**NCU05841 (UMTA) in Neurospora crassa**

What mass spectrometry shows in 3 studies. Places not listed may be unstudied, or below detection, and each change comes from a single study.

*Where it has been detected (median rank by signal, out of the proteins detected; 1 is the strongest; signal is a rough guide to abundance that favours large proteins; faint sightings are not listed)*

  mycelium; no. 1200 of 3600 (1 study)
  cultured cells; no. 1700 of 3200 (2 studies, 1400 to 1900)
  conidia; no. 1900 of 3600 (1 study)